Title: Hba-a1, Alpha globin 1 in Mus musculus

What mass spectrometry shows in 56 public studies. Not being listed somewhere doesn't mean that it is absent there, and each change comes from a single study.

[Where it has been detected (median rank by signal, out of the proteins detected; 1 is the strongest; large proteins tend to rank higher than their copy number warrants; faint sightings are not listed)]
• adipose tissue [#3 of 6500 (1 study)]
• reticulocytes [#2 of 2000 (1 study)]
• lineage-negative bone marrow cells [#4 of 4000 (1 study)]
• kidney (Mus musculus with Mouse kidney parvovirus) [#4 of 2100 (1 study)]
• aorta [#5 of 3200 (2 studies)]
• ileum (Mus musculus with Schistosoma mansoni) [#3 of 1100 (1 study)]
• bone marrow [#7 of 5700 (2 studies, 3 to 11)]
• right atrium [#7 of 5500 (1 study)]
• ileum [#4 of 1100 (1 study)]
• cerebral microvessels [#6 of 2300 (1 study)]
• left atrium [#10 of 5500 (1 study)]
• left ventricle [#23 of 4800 (3 studies, 3 to 48)]
• right ventricle [#27 of 4900 (3 studies, 3 to 55)]
• colon contents [#2 of 21 (1 study)]
• plantaris muscle [#10 of 300 (1 study)]
• blood myeloid cells [#46 of 6000 (1 study)]
• head [#58 of 5800 (1 study)]
• stomach [#75 of 7700 (1 study)]
• intestine [#80 of 6200 (2 studies, 38 to 120)]
• thoracic aorta [#70 of 4400 (2 studies, 21 to 120)]
• bone marrow inflammatory monocytes [#87 of 6700 (1 study)]
• pancreas [#32 of 720 (2 studies, 15 to 48)]
• gonadal white adipocytes [#110 of 7600 (1 study)]
• aortic arch [#53 of 1700 (1 study)]
• quadriceps muscle [#97 of 3100 (1 study)]
• muscle [#90 of 2200 (2 studies, 63 to 120)]
• periodontal ligament [#53 of 500 (1 study)]
• tendon [#39 of 210 (1 study)]
• efferent mesenteric lymph [#52 of 350 (1 study)]
• afferent mesenteric lymph [#59 of 330 (1 study)]
• seminal vesicle [#110 of 560 (1 study)]
• midbrain [#340 of 5100 (1 study)]
• embryo [#390 of 5700 (1 study)]
• cecal submucosal edema [#280 of 2100 (1 study)]
• pancreatic islets [#690 of 5900 (3 studies, 550 to 1200)]
• pulmonary artery smooth muscle cells [#660 of 2200 (1 study)]
• lens fiber cells [#1100 of 2400 (1 study)]
• cecal microbiota (microbial community with Mus musculus) [#2200 of 5900 (1 study)]
• astrocytes [#2300 of 6200 (1 study)]

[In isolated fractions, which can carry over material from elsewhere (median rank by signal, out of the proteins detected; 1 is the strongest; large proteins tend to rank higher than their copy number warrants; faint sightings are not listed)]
• cerebral cortex, cytosol [#22 of 8200 (1 study)]
• hippocampus, cytosol [#53 of 7800 (1 study)]
• lung, nuclear extract [#71 of 7400 (1 study)]
• lung, integral membranes [#50 of 2200 (1 study)]
• kidney, nuclear extract [#97 of 7200 (1 study)]
• spinal cord, insoluble fraction [#87 of 3800 (1 study)]
• gastrocnemius muscle, soluble fraction [#100 of 4300 (1 study)]
• spleen, integral membranes [#120 of 2200 (1 study)]
• hippocampus, synaptosomes [#220 of 5600 (2 studies, 63 to 380)]
• heart, integral membranes [#100 of 1100 (1 study)]
• cerebral cortex, synaptosomes [#280 of 8100 (1 study)]
• liver, nuclear extract [#350 of 6500 (1 study)]
• bone marrow neutrophils, neutrophil extracellular traps [#430 of 4600 (1 study)]
• skeletal muscle, integral membranes [#260 of 1100 (1 study)]
• bone marrow neutrophils, neutrophil extracellular traps (Mus musculus with SFTS virus) [#520 of 4200 (1 study)]
• urinary bladder, integral membranes [#390 of 1800 (1 study)]
• kidney, integral membranes [#400 of 1700 (1 study)]
• testis, 80S ribosomes [#400 of 1400 (1 study)]

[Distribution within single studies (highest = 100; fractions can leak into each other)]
• kidney 100, liver 91, brain 45
• cerebellum 100, hippocampus 53, cerebral cortex 49

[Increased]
• high-fat diet vs regular chow diet, 6 months, in liver of Ldlr-deficient mice: 1.9x (n=6)

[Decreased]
• high-fat diet vs regular chow diet, 6 months, in aorta of Ldlr-deficient mice: 1.8x (n=4)
• Schistosoma mansoni infection (7 weeks) vs uninfected, in paraffin-embedded ileum of female C57BL/6 mice: 2x (n=3)
• wild-type Citrobacter rodentium infection vs uninfected, in intestinal epithelial cells isolated from the colon of mice: 1.5x (n=2)
• unilateral ureteral obstruction vs sham operation, in kidney of adult mice: 1.5x (n=5)
• bleomycin-induced fibrosis at day 28 vs healthy day 0, in lung tissue of mice: 1.8x (n=4)
• Maea conditional knockout (Vav1-Cre) vs wild type, in sorted blood reticulocytes of mice: 1.3x (n=2)

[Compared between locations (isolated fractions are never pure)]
• kidney vs brain, in Mus musculus: 2.2x higher (n=2)
• kidney vs liver, ZT4, in Mus musculus nuclear extract: 3.3x higher (n=3)
• liver vs brain, in Mus musculus: 2x higher (n=2)
• lung vs liver, ZT7, in Mus musculus nuclear extract: 4.3x higher (n=3)
• lung vs liver, ZT10, in Mus musculus nuclear extract: 3.6x higher (n=3)